pxpA2 – 5-oxoprolinase subunit A 2, Pseudomonas aeruginosa

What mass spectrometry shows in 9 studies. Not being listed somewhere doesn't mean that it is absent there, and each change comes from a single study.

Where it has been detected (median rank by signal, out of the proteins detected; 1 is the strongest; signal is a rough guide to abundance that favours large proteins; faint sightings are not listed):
- cultured cells [no. 940 of 2800 (9 studies, middle half 490 to 1300)]
- cultured cells (Pseudomonas aeruginosa with Pseudomonas phage phiKZ) [no. 1900 of 3300 (1 study)]
- intracellular in epithelial cells (Pseudomonas aeruginosa with Homo sapiens) [no. 2900 of 4200 (1 study)]